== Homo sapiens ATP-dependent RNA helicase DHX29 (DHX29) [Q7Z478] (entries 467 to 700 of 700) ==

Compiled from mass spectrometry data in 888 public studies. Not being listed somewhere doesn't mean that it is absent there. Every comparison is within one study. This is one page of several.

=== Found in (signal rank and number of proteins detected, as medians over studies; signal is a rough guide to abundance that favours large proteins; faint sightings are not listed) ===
  kidney: #2900 of 4500 (1 study)
  head and neck squamous cell carcinoma tumor: #4200 of 9200 (1 study)
  SW480 cells: #3700 of 6900 (7 studies, 900 to 4100)
  telencephalic organoids: #3400 of 5900 (1 study)
  monocyte-derived macrophages: #3400 of 5800 (2 studies, 2900 to 3800)
  endothelial colony forming cells: #4000 of 8300 (1 study)
  brain endothelial cells: #4100 of 8500 (1 study)
  adrenal gland: #3700 of 6900 (2 studies, 3600 to 3900)
  OPM-2 cells: #4000 of 8100 (1 study)
  VL-17A cells: #3500 of 6100 (1 study)
  A375R cells: #3400 of 5600 (1 study)
  acute myeloid leukemia cells: #3000 of 4300 (1 study)
  colorectal tumor: #4100 of 8000 (2 studies, 2500 to 5600)
  cardiac organoids: #3700 of 6600 (1 study)
  soleus muscle: #3500 of 5800 (1 study)
  DKFZ-BT66 cells: #3500 of 5700 (1 study)
  hippocampal graft (Homo sapiens with Mus musculus): #4000 of 7600 (1 study)
  AC16 cells (Homo sapiens with Severe acute respiratory syndrome coronavirus 2): #3000 of 4400 (1 study)
  kidney endothelial cells: #4300 of 8500 (1 study)
  lung endothelial cells: #4300 of 8500 (1 study)
  right atrium: #3300 of 5200 (1 study)
  peripheral blood AML blasts: #3500 of 5500 (1 study)
  lung tumor: #3500 of 5700 (4 studies, 2000 to 4500)
  exocrine pancreas parenchyma: #3600 of 5900 (1 study)
  SK-MEL-2 cells: #3800 of 6600 (1 study)
  PEO1 cells: #3700 of 6300 (1 study)
  articular chondrocytes: #4000 of 7200 (1 study)
  naive T cells: #3500 of 5400 (1 study)
  liver endothelial cells: #4400 of 8400 (1 study)
  LPS141 cells: #3900 of 6600 (1 study)
  pelvis bone marrow: #3500 of 5500 (1 study)
  pelvis: #3500 of 5400 (1 study)
  colon mucosa: #3400 of 4900 (1 study)
  JHOC-5 cells: #4000 of 6900 (2 studies, 2700 to 5300)
  cerebral cortex: #3800 of 6100 (2 studies)
  colon cancer cells: #3800 of 6100 (1 study)
  neurons: #3700 of 5800 (1 study)
  vertebra bone marrow: #3600 of 5400 (1 study)
  cardiac endothelial cells: #4500 of 8400 (1 study)
  AMO-1 cells: #3600 of 5300 (1 study)
  left atrium: #3600 of 5300 (1 study)
  LGG275 astrocytoma cells: #3600 of 5300 (1 study)
  blood outgrowth endothelial cells: #4500 of 8300 (1 study)
  double-positive cells: #3800 of 5800 (1 study)
  AML blasts: #3800 of 5800 (2 studies, 3400 to 4100)
  vertebra: #3800 of 5700 (1 study)
  white matter: #4100 of 6900 (1 study)
  intestinal organoid monolayers (Homo sapiens with microbial community): #4000 of 6300 (1 study)
  liver metastasis: #4200 of 7000 (1 study)
  prostate cancer organoids: #4400 of 7100 (1 study)
  microglia: #4500 of 7200 (1 study)
  jejunal enteroids: #4300 of 6700 (1 study)
  CD4+ T cells: #4700 of 7700 (2 studies)
  mobilized peripheral blood CD34+ cells: #4900 of 8300 (1 study)
  skin tumor: #4300 of 6500 (1 study)
  colon goblet cells: #4400 of 6800 (1 study)
  leukemic stem/progenitor cells: #4800 of 7800 (1 study)
  IMR-90 cells: #4800 of 7500 (1 study)
  brain: #4400 of 6300 (1 study)
  EBC-1 cells: #4700 of 7100 (1 study)
  iPSC-derived macrophages: #5700 of 9100 (1 study)

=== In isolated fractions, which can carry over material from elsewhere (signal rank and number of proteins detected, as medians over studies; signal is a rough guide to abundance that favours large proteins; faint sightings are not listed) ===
  SiHa cells, cytoplasm: #60 of 2200 (1 study)
  fibroblasts, organelles (Homo sapiens with Murine respirovirus): #300 of 6700 (1 study)
  fibroblasts, organelles: #330 of 6700 (1 study)
  Huh7 cells, cytoplasm: #470 of 5700 (1 study)
  HEK293F cells, sucrose cushion pellet: #380 of 2000 (1 study)
  Huh7 cells, nucleus: #810 of 4200 (1 study)
  metastatic melanoma tissue, extracellular vesicles: #1000 of 6000 (1 study)
  fibroblasts, nucleus: #1100 of 6600 (1 study)
  fibroblasts, nucleus (Homo sapiens with Murine respirovirus): #1100 of 6600 (1 study)
  RPE1 cells, chromatin: #940 of 4600 (1 study)
  K562 cells, NP-40-soluble fraction: #1100 of 5400 (1 study)
  PC-3 cells, extracellular vesicles: #860 of 3600 (1 study)
  LNCaP cells, extracellular vesicles: #1000 of 3800 (1 study)
  HEK293 cells, Sarkosyl-soluble fraction: #960 of 3300 (1 study)
  fibroblasts, cytosol: #1400 of 6100 (1 study)
  PC-3 cells, membranes: #1200 of 4600 (1 study)
  fibroblasts, cytosol (Homo sapiens with Murine respirovirus): #1400 of 5900 (1 study)
  HEK293T cells, microsomes: #1700 of 6400 (1 study)
  HEK293F cells, cytoplasm: #1700 of 5700 (1 study)

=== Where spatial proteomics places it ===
  ribosome: Flp-In 293 cells, U2OS cells, iNeurons
  high-density nucleosol, including ribosome: HCC827 cells, NCI-H322 cells

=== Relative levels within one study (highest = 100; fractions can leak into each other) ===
  thyroid cancer cells 100, pleura cancer cell lines 79, central nervous system cancer cell lines 66, upper aerodigestive tract cancer cell lines 55, down to autonomic ganglia cancer cell lines 32
  HCC38 cells 100, T47D cells 90, CAL-51 cells 75, MCF7 cells 72, down to HCC1143 cells 47
  hepatic stellate cells 100, liver sinusoidal endothelial cells 72, hepatocytes 48, Kupffer cells 15
  induced pluripotent stem cells 100, RKO cells 81, HT-29 cells 55
  Kasumi-1 cells 100, KG-1 cells 90, KG-1a cells 87, SIG-M5 cells 81, down to HL-60 cells 37
  SH-4 cells 100, RPMI-7951 cells 79, G-361 cells 78, A375 cells 75, down to SK-MEL-1 cells 43
  HLE cells 100, PLC/PRF/5 cells 95, SNU-387 cells 91, HuH-1 cells 87, down to Hep3B cells 30
  NCI-H2030 cells 100, NCI-H1975 cells 69, Jurkat cells 67, BLM cells 66, down to SK-MEL-2 cells 40
  Panc 10.05 cells 100, MIA PaCa-2 cells 64, PANC-1 cells 58, SW1990 cells 39, down to HPAC cells 29
  HLE cells 100, PLC/PRF/5 cells 95, SNU-387 cells 90, HuH-1 cells 88, down to Hep3B cells 30
  OVSAHO cells 100, ES-2 cells 95, IGROV1 cells 93, A2780 cells 79, down to KURAMOCHI cells 32
  fractions of HEK293T cells: whole 100, microsomes 72, REEP5-positive ER membrane vesicles 52
  fractions of HEK293T cells: whole 100, microsomes 68, SEC61b-positive ER membrane vesicles 45
  fractions of MDA-MB-231 cells: small extracellular vesicles 100, blebbisomes 56, motile vesicles 45, large extracellular vesicles 36

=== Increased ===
  EBV infection (4 days) vs uninfected [primary B cells isolated from human peripheral blood and cultured]: 1.5× (n=3)
  EBV infection (7 days) vs uninfected [primary B cells isolated from human peripheral blood and cultured]: 1.4× (n=3)
  EBV infection (14 days) vs uninfected [primary B cells isolated from human peripheral blood and cultured]: 1.4× (n=3)
  EBV infection (28 days) vs uninfected [primary B cells isolated from human peripheral blood and cultured]: 1.5× (n=3)
  BT-549 triple-negative breast cancer cells vs non-tumorigenic MCF-10A cells [human BT-549 breast cancer cells vs human MCF-10A breast epithelial cells]: 3.5× (n=9)
  96 h after BCR stimulation vs before stimulation [primary chronic lymphocytic leukemia B cells from peripheral blood of patients, cultured ex vivo]: 1.8× (n=6)
  hepatocellular carcinoma tumor vs adjacent non-tumor tissue [liver tissue from patients with hepatocellular carcinoma]: 2.5× (n=124)
  hepatocellular carcinoma vs intrahepatic cholangiocarcinoma on normal liver [fresh-frozen tumour tissue from patients with liver or bile duct cancers]: 2.4× (n=6)
  MDA-MB-231 triple-negative breast cancer cells vs non-tumorigenic MCF-10A cells [human MDA-MB-231 breast cancer cells vs human MCF-10A breast epithelial cells]: 6.1× (n=9)
  IGF1 supplementation vs none, day 5 of differentiation [primary human myotubes differentiated in culture from skeletal muscle myoblasts in serum-free medium]: 2.1× (n=4)
  IGF1 supplementation vs none, day 7 of differentiation [primary human myotubes differentiated in culture from skeletal muscle myoblasts in serum-free medium]: 1.8× (n=4)
  IGF1 supplementation vs none, day 8 of differentiation [primary human myotubes differentiated in culture from skeletal muscle myoblasts in serum-free medium]: 1.9× (n=4)
  IGF1 supplementation vs none, day 9 of differentiation [primary human myotubes differentiated in culture from skeletal muscle myoblasts in serum-free medium]: 2.2× (n=4); this study has 3 more such comparisons
  48 h after enzymatic dissociation vs undissociated monolayer [human induced pluripotent stem cell-derived retinal pigment epithelium monolayers]: 1.4× (n=3)

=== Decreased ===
  24 h after induction vs uninduced, both DMSO vehicle [chromatin fraction of human BLaER1 cells]: 1.5× (n=3)
  day 25 vs day 0 of differentiation [human cerebral organoids derived from stem cells]: 1.5× (n=4)
  day 43 vs day 0 of differentiation [human cerebral organoids derived from stem cells]: 1.4× (n=4)
  day 70 vs day 0 of differentiation [human cerebral organoids derived from stem cells]: 1.4× (n=4)
  day 120 vs day 0 of differentiation [human cerebral organoids derived from stem cells]: 1.5× (n=4)
  cortical organoids (IDMA medium) vs undifferentiated iPSCs [10-week cortical organoids differentiated from human induced pluripotent stem cells vs human induced pluripotent stem cells (UCLiOO017-A-1 line)]: 5.4× (n=3)
  cortical organoids (BrainPhys medium) vs undifferentiated iPSCs [10-week cortical organoids differentiated from human induced pluripotent stem cells vs human induced pluripotent stem cells (UCLiOO017-A-1 line)]: 6.4× (n=3)
  120 days of differentiation vs undifferentiated stem cells [human neocortex-derived neuroepithelial stem cell cultures]: 4.1× (n=2)
  embryoid bodies vs iPSCs [embryoid bodies differentiated from human hi12 iPSCs vs human hi12 induced pluripotent stem cells]: 1.7× (n=3)
  embryoid body differentiation vs undifferentiated stem cells [embryoid bodies differentiated from human H9 embryonic stem cells vs human H9 embryonic stem cells]: 1.6× (n=3)
  embryoid body differentiation vs undifferentiated stem cells [embryoid bodies differentiated from human HS980 embryonic stem cells vs human HS980 embryonic stem cells]: 1.4× (n=3)
  Q-VD-OPh vs DMSO vehicle [normal human epidermal keratinocytes cultured from neonatal foreskin]: quantified only in DMSO vehicle (n=3)
  Barrett's esophagus vs normal esophagus [esophageal biopsies from humans]: 2.4× (n=5)
  MRPS27 knockout vs wild type [human HEK293 cells]: 1.5× (n=4)
  TSPAN2 overexpression vs CD63 overexpression [extracellular vesicles from human HEK-293T cells]: 1.9× (n=3)
  day 12 of hepatogenic differentiation vs day 0 undifferentiated [human induced pluripotent stem cells undergoing hepatogenic differentiation]: 2.2× (n=4)
  HNF4A DNA-binding domain deletion vs wild type, at day 9 [hepatic progenitor cells (day 9 of differentiation) derived from human embryonic stem cells]: 1.8× (n=4)
  narciclasine (24 h) vs DMSO [human HMC3 microglial cells]: 1.6× (n=3)
  Torin2 (24 h) vs DMSO [human HMC3 microglial cells]: 1.8× (n=3)
  25 µM mitragynine (24 h) vs DMSO vehicle [human HT-29 colorectal adenocarcinoma cells]: quantified only in vehicle control (n=5)
  poliovirus (4 h) vs mock [polysomes isolated from human Huh7 cells]: 2.1× (n=3)
  day 7 vs day 0 of differentiation [human imBMEP-A immortalized bone marrow erythroid progenitor cells]: 1.8× (n=8)
  induced hepatocytes vs iPSCs, both control [induced hepatocytes differentiated from human iPSCs in culture vs human induced pluripotent stem cells]: 1.7× (n=5)
  day 4 vs day 0 of neuronal differentiation [H9 human embryonic stem cells differentiating into induced neurons by NGN2 induction]: 1.4× (n=2)
  day 6 vs day 0 of neuronal differentiation [H9 human embryonic stem cells differentiating into induced neurons by NGN2 induction]: 1.7× (n=2)
  day 8 vs day 0 of neuronal differentiation [H9 human embryonic stem cells differentiating into induced neurons by NGN2 induction]: 1.9× (n=2)
  day 10 vs day 0 of neuronal differentiation [H9 human embryonic stem cells differentiating into induced neurons by NGN2 induction]: 1.8× (n=2)
  day 12 vs day 0 of neuronal differentiation [H9 human embryonic stem cells differentiating into induced neurons by NGN2 induction]: 1.8× (n=2)
  9 days of differentiation vs undifferentiated iPSCs [human iPSC-derived NGN2-induced glial-free excitatory neurons (igNeurons) differentiated from iPSCs]: 2× (n=3)
  day 40 neurons vs undifferentiated iPSCs [human iPSC-derived NGN2-induced glial-free excitatory neurons (igNeurons) differentiated from iPSCs]: 4.1× (n=3)
  day 7 of neuronal induction vs undifferentiated iPSCs [human iPSC-derived cells carrying doxycycline-inducible NGN2, cultured feeder-free]: 1.6× (n=3)
  day 14 of neuronal induction vs undifferentiated iPSCs [human iPSC-derived cells carrying doxycycline-inducible NGN2, cultured feeder-free]: 1.9× (n=3)
  day 60 vs day 5 of maturation, cTnC D65A mutant [human iPSC-derived cardiomyocytes]: 2.3× (n=3)
  day 7 of neuronal differentiation vs undifferentiated iPSCs [human KOLF2.1J iPSCs differentiated into neurons in culture]: 3× (n=5)
  day 10 of neuronal differentiation vs undifferentiated iPSCs [human KOLF2.1J iPSCs differentiated into neurons in culture]: 2.6× (n=5)
  day 14 of neuronal differentiation vs undifferentiated iPSCs [human KOLF2.1J iPSCs differentiated into neurons in culture]: 2.9× (n=5)
  day 21 of neuronal differentiation vs undifferentiated iPSCs [human KOLF2.1J iPSCs differentiated into neurons in culture]: 2.7× (n=5)
  day 28 of neuronal differentiation vs undifferentiated iPSCs [human KOLF2.1J iPSCs differentiated into neurons in culture]: 3.5× (n=5)
  day 7 of differentiation vs day 0 iPSCs [human Ff-I01 iPSCs differentiated into hepatocyte-like cells in 2D culture]: 1.6× (n=3)
  day 13 of differentiation vs day 0 iPSCs [human Ff-I01 iPSCs differentiated into hepatocyte-like cells in 2D culture]: 1.4× (n=3)
  day 17 of differentiation vs day 0 iPSCs [human Ff-I01 iPSCs differentiated into hepatocyte-like cells in 2D culture]: 2× (n=2)
  day 21 of differentiation vs day 0 iPSCs [human Ff-I01 iPSCs differentiated into hepatocyte-like cells in 2D culture]: 1.4× (n=3)
  apical-out suspension culture vs Matrigel culture, both in differentiation medium for 6 days [human jejunal enteroids derived from adult stem cells]: 2.1× (n=4)
  LNCaP prostate cancer cells vs benign RWPE-1 cells, both in MEM [human LNCaP prostate cancer cells vs human RWPE-1 benign prostate epithelial cells]: 1.7× (n=3)
  long-term estrogen-deprived (LTED) vs parental, both serum-starved and unstimulated [human MCF7 breast cancer cells]: 1.6× (n=3)
  long-term estrogen-deprived (LTED) cells in their own estrogen-free medium vs parental cells in normal medium [human MCF7 breast cancer cells]: 1.5× (n=3)
  long-term estrogen deprivation vs parental regular medium [human MCF7 breast cancer cells]: 1.7× (n=3)
  PC3 prostate cancer cells vs benign RWPE-1 cells, both in MEM [human PC3 prostate cancer cells vs human RWPE-1 benign prostate epithelial cells]: 1.6× (n=3)
  signet ring carcinoma cells vs non-cancerous epithelial cells [laser-microdissected cells from formalin-fixed prostate tissue of a patient with signet ring cell carcinoma]: 1.8× (n=3)
  8 days vs 0 min of differentiation [human pluripotent stem cells differentiating into cerebral organoids]: 1.3× (n=4)
  oxaliplatin vs untreated, both with scramble siRNA [human SW620 colorectal cancer cells]: quantified only in siScramble (n=3)
  oxaliplatin vs untreated, both with OGT knockdown [human SW620 colorectal cancer cells]: quantified only in siOGT (n=3)
  H2O2 (60 min) vs untreated [chromatin fraction of human U2OS cells]: 1.6× (n=4)
  reconditioning with whole blood vs decellularized [tissue-engineered human veins]: 1.3× (n=15)

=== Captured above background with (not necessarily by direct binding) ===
  NCAP-GFP-His pull-down vs GFP-His alone, both untreated [anti-His pull-downs from human A549 lung carcinoma cells transfected with GFP-His-tagged constructs]: quantified only in NCAP, untreated (n=3)
  TCL1A antibody pull-down vs IgG isotype control [immunoprecipitates from human chronic lymphocytic leukemia cells vs immunoprecipitates from human B-cell lysates]: quantified only in CLL TCL1A IP (n=3)
  TurboID-PARP7 pull-down vs parental cells without TurboID [streptavidin pull-downs of biotinylated proteins from human HAP1 cells]: 5.3× (n=3)
  BioID2-CLUH vs GFP-BioID2 [streptavidin pull-downs of biotinylated proteins from human HCT116 cells]: 2.7× (n=3)
  ZCCHC4-GFP pull-down vs GFP alone [anti-GFP pull-downs from human HEK293 cells expressing ZCCHC4-GFP vs anti-GFP pull-downs from human HEK293 cells expressing GFP]: quantified only in ZCCHC4-GFP (n=6)
  BirA*-FLAG-HDLBP induced (doxycycline) vs uninduced, both with biotin [streptavidin pull-downs of biotinylated proteins from human HEK293 Flp-In T-REx cells carrying BirA*-FLAG-HDLBP]: quantified only in HDLBP BioID (n=2)
  G73,74A FUBI-eS30-StHA pull-down vs HASt-GFP pull-down [StrepTactin pull-downs from human HEK293 Flp-In T-REx cells]: quantified only in G73,74A mutant (n=3)
  G74V FUBI-eS30-StHA pull-down vs HASt-GFP pull-down [StrepTactin pull-downs from human HEK293 Flp-In T-REx cells]: quantified only in G74V mutant (n=3)
  AMP-Rlig1 pull-down vs bead control, unstressed cells [pull-downs with recombinant AMP-Rlig1 from lysates of human HEK293 Rlig1-knockout cells vs pull-downs with beads alone from lysates of human HEK293 Rlig1-knockout cells]: 7.3× (n=3)
  Flag-GNL3 pull-down vs Flag vector control pull-down [anti-Flag pull-downs from human HEK293 cells stably expressing Flag vector or Flag-GNL3]: quantified only in Flag-GNL3 (n=3)
  wild-type eGFP-FUS co-IP vs FLAG-eGFP control co-IP [anti-GFP co-IPs from human HEK293T cells expressing eGFP-tagged proteins]: quantified only in WT FUS (n=3)
  P525L eGFP-FUS co-IP vs FLAG-eGFP control co-IP [anti-GFP co-IPs from human HEK293T cells expressing eGFP-tagged proteins]: quantified only in P525L FUS (n=3)
  GFP-TRIB2 pull-down vs GFP alone [anti-GFP pull-downs from human HEK293T cells transiently expressing GFP-fusion proteins]: 3.1× (n=3)
  BioID1-LRRK2 pull-down vs BioID1 tag alone [BioID1 streptavidin pull-downs from human HEK293T cells]: 2.9× (n=8)
  BioID2-LRRK2 pull-down vs BioID2 tag alone [BioID2 streptavidin pull-downs from human HEK293T cells]: 6.7× (n=9)
  HA-PRRC2B long pull-down vs HA-mCherry control [anti-HA pull-downs from human HEK293T cells transiently expressing HA-tagged proteins]: quantified only in PRRC2B long (n=4)
  HA-PRRC2B short pull-down vs HA-mCherry control [anti-HA pull-downs from human HEK293T cells transiently expressing HA-tagged proteins]: quantified only in PRRC2B short (n=4)
  VPS72 antibody IP vs GFP antibody IP [native mononucleosome chromatin immunoprecipitates from human HEK293T cells]: quantified only in VPS72 IP (n=2)
  probe BG135 pull-down vs control beads [streptavidin bead pull-downs from lysate of human INA-6 myeloma cells]: 5.6× (n=3)
  anti-HTT antibody pull-down vs anti-GFP antibody pull-down [anti-immunoprecipitates from human iPSC-derived striatal neurons]: 3.5× (n=12)
  TMEM9B-AS1 RNA pull-down vs negative control RNA pull-down [RNA pull-downs from differentiated primary human skeletal muscle myotubes]: quantified only in TMEM9B-AS1 RNA (n=3)
  BirA-KINDLIN3 vs wild type, both with biotin [streptavidin pull-downs from human NB4 promyelocytic leukemia cells differentiated with ATRA for 7 days]: quantified only in BirA-KINDLIN3 + biotin (n=3)
  TurboID-TRIM52 pull-down vs TurboID-EGFP pull-down, both with epoxomicin [streptavidin pull-downs of biotinylated proteins from human RKO cells expressing TurboID-TRIM52 vs streptavidin pull-downs of biotinylated proteins from human RKO cells expressing TurboID-EGFP]: 2.9× (n=3)
  APEX2-CCNF biotinylation with biotin-phenol vs without biotin-phenol [streptavidin pull-downs from human SH-SY5Y cells stably expressing myc-APEX2-CCNF]: quantified only in with biotin-phenol (n=3)
  CDK11 pull-down vs rabbit IgG, OTS964-treated cells [pull-downs from nuclear and chromatin lysates of human THP-1 cells]: quantified only in CDK11 OTS964 (n=3)
  GFP-FAM111A wild type with doxycycline vs no doxycycline [GFP-Trap pull-downs from human U2OS cells with doxycycline-inducible GFP-FAM111 constructs]: 2.1× (n=3)
  surface-biotinylated capture vs control capture, normoxia [streptavidin pull-downs from human U87MG glioma cells]: quantified only in Surface normoxia (n=3)

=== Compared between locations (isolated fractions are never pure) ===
  density fraction 8 vs fraction 1 [extracellular vesicles isolated by density gradient from postmortem brain tissue of individuals with Alzheimer's disease]: 4.5× higher (n=5)
  nucleus vs cytosol, resting cells [Homo sapiens CD4+ T cells]: 2× lower (n=3)
  membrane/organelle fraction vs cytosol, resting cells [Homo sapiens CD4+ T cells]: 2.2× lower (n=3)
  fibroblastic foci vs IPF alveoli [laser-capture microdissected formalin-fixed lung tissue from humans]: 290× lower (n=12)
  fibroblasts vs iPSCs [Homo sapiens]: 1.3× lower (n=3)
  nuclear fraction vs cytoplasmic fraction [Homo sapiens HEK293F cells]: 3.5× lower (n=4)
  microsomes vs cell lysate [human HEK293T cells expressing cleavable epitope-tagged REEP5]: 1.4× lower (n=3)
  microsomes vs cell lysate [human HEK293T cells expressing cleavable epitope-tagged SEC61b]: 1.6× lower (n=3)
  hepatic stellate cells vs hepatocytes [Homo sapiens]: 2.2× higher (n=3)
  HLE cells vs PH5CH hepatocytes [Homo sapiens]: 2× higher (n=3)
  HT-29 cells vs iPSCs [Homo sapiens]: 1.8× lower (n=3)
  hiPS cells vs HEK293 cells, both carrying inducible KRAB-dCas9 [Homo sapiens]: 2.1× higher (n=3)
  KURAMOCHI vs OVSAHO cells [Homo sapiens]: 3.2× lower (n=6)
  KURAMOCHI vs NIHOVCAR3 cells [Homo sapiens]: 2× lower (n=6)
  KURAMOCHI vs CAOV3 cells [Homo sapiens]: 1.9× lower (n=6)
  MoVes vs small EVs [extracellular vesicles from human MDA-MB-231 breast cancer cells]: 2.1× lower (n=3)
  nucleus vs whole cell input [human neural stem cells]: 1.5× lower (n=4)
  nucleus vs cytosol [human neural stem cells]: 1.8× lower (n=4)

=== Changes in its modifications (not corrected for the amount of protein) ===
  K513 acetylation (Q7Z478): HDAC3 knockout with catalytically inactive HDAC3 vs wild type [human HAP1 cells]: 1.6× lower (n=3)
  S192 phosphorylation (Q7Z478): CT45 siRNA vs control siRNA, untreated [human 59M ovarian cancer cells]: 1.8× higher (n=4)
  S192 phosphorylation (Q7Z478): vvDD-IL2 vaccinia virus infection vs mock [human PANC-1 pancreatic carcinoma cells]: 2.1× higher (n=4)
  S200 phosphorylation (Q7Z478): doxycycline-induced KRAS G12D vs vehicle [human iPSC-derived alveolar epithelial type 2 cells carrying doxycycline-inducible KRAS G12D]: 1.3× lower (n=4)
  S200 phosphorylation (Q7Z478): long-term estrogen-deprived (LTED) cells in their own estrogen-free medium vs parental cells in normal medium [human MCF7 breast cancer cells]: 10× lower (n=3)
  S200 phosphorylation (Q7Z478): 500 nM HSND80 (4 h) vs DMSO [human MDA-MB-231 breast cancer cells]: 2.3× lower (n=4)
  S200 phosphorylation (Q7Z478): 500 nM HSND80 (24 h) vs DMSO [human MDA-MB-231 breast cancer cells]: 4.5× lower (n=4)
  S200 phosphorylation (Q7Z478): cisplatin for 24 h vs untreated, V5 control cells [human OVCAR5 ovarian cancer cells]: 1.9× lower (n=4)
  S200 phosphorylation (Q7Z478): cisplatin for 24 h vs untreated, V5-CT45 cells [human OVCAR5 ovarian cancer cells]: 1.8× lower (n=4)
  S200 phosphorylation (Q7Z478): USP7 inhibitor (2 h) vs untreated [human retinal pigment epithelial cells]: 1.4× lower (n=3)
  S200 phosphorylation (Q7Z478): USP7 inhibitor (4 h) vs untreated [human retinal pigment epithelial cells]: 1.5× lower (n=2)
  S200 phosphorylation (Q7Z478): okadaic acid vs untreated [human retinal pigment epithelial cells]: 1.4× lower (n=3)
  S200 phosphorylation (Q7Z478): DYRK1B-SFB overexpression (doxycycline, 36 h) vs DYRK1B control line [human RPE1 epithelial cells]: 1.3× lower (n=2)
  S200 phosphorylation (Q7Z478): 4 days vs 0 min of differentiation [human pluripotent stem cells differentiating into cerebral organoids]: 1.5× lower (n=4)
  S200 phosphorylation (Q7Z478): 8 days vs 0 min of differentiation [human pluripotent stem cells differentiating into cerebral organoids]: 1.6× lower (n=4)
  S251 phosphorylation (Q7Z478): vvDD-IL2 vaccinia virus infection vs mock [human PANC-1 pancreatic carcinoma cells]: 2.2× higher (n=4)
  S27 phosphorylation (Q7Z478): 10% serum (10 min) vs untreated [human HaCaT cells]: 1.6× higher (n=4)
  S27 phosphorylation (Q7Z478): vvDD-IL2 vaccinia virus infection vs mock [human PANC-1 pancreatic carcinoma cells]: 1.4× higher (n=4)
  S510 phosphorylation (Q7Z478): vvDD-IL2 vaccinia virus infection vs mock [human PANC-1 pancreatic carcinoma cells]: 12× higher (n=4)
  S71 phosphorylation (Q7Z478): CRP-XL (10 µg/ml, 5 min) vs resting [washed blood platelets from healthy adult volunteers]: 2.3× higher (n=5)
  S71 phosphorylation (Q7Z478): 10% serum (10 min) vs untreated [human cardiac myocytes (HCM) in culture]: 2.4× higher (n=4)
  S71 phosphorylation (Q7Z478): 10% serum (10 min) vs untreated [human ML-1 cells]: 40× higher (n=4)
  S71 phosphorylation (Q7Z478): okadaic acid vs untreated [human retinal pigment epithelial cells]: 3.4× higher (n=3)
  T1361 phosphorylation (Q7Z478): 10% serum (10 min) vs untreated [human HaCaT cells]: 8× higher (n=4)
  Y808 phosphotyrosine (Q7Z478): pirtobrutinib vs DMSO in BTK L528W cells [human TMD8 lymphoma cells expressing BTK]: 1.6× lower (n=3)